## Dipeptidyl peptidase 3 (DPP3), Sus scrofa [F1RU52]

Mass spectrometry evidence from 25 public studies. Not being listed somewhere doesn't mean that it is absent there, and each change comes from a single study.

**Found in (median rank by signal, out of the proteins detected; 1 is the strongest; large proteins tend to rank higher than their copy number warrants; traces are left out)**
fermented sausage (Sus scrofa with Lactococcus lactis); rank 310 of 1900 (1 study)
stomach pylorus; rank 430 of 3000 (1 study)
IPEC-J2 cells; rank 410 of 2000 (1 study)
IPEC-J2 cells (Sus scrofa with Salmonella enterica); rank 420 of 2100 (1 study)
endometrium; rank 840 of 5100 (1 study)
pancreatic ductal organoids; rank 1100 of 8300 (1 study)
duodenum; rank 730 of 3500 (1 study)
ileum; rank 720 of 3300 (1 study)
jejunum; rank 740 of 3500 (1 study)
distal colon; rank 720 of 3200 (1 study)
liver; rank 810 of 3700 (2 studies, 740 to 880)
jejunum (Sus scrofa domesticus with Porcine epidemic diarrhea virus); rank 480 of 1300 (1 study)
jejunum; rank 490 of 1300 (1 study)
small intestine submucosa; rank 500 of 1300 (1 study)
anterior pituitary cells; rank 1200 of 6400 (1 study)
skeletal muscle; rank 850 of 3000 (1 study)
stomach fundus; rank 770 of 2400 (1 study)
cerebral cortex; rank 1100 of 4600 (1 study)
caudate nucleus; rank 1200 of 5100 (1 study)
peripheral blood mononuclear cells; rank 910 of 2800 (1 study)
sperm; rank 670 of 1300 (1 study)
pancreas; rank 1500 of 6500 (2 studies, 1500 to 1600)
lung; rank 1400 of 4600 (1 study)
lung lower lobe; rank 1200 of 3200 (1 study)
lung; rank 1400 of 4200 (2 studies, 1400 to 1500)
heart; rank 1100 of 2400 (1 study)
airway leukocytes; rank 1100 of 2400 (1 study)
cecum; rank 1400 of 3500 (1 study)
lung upper lobe; rank 1300 of 2900 (1 study)
proximal colon; rank 1500 of 3500 (1 study)
kidney; rank 1500 of 3300 (1 study)
longissimus dorsi muscle; rank 2000 of 5100 (1 study)
heart left ventricle; rank 2100 of 3500 (1 study)

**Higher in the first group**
blood plasma of female Yorkshire pigs depleted of abundant proteins, 36 h into the experiment; abdominal sepsis with early APRV vs sham laparotomy: 3x (n=4)
longissimus dorsi muscle of large-body Lijiang pigs; 6 months vs 0 months old, large-body Lijiang pigs: 1.8x (n=3)
longissimus dorsi muscle of small-body Lijiang pigs; 6 months vs 0 months old, small-body Lijiang pigs: 2.4x (n=3)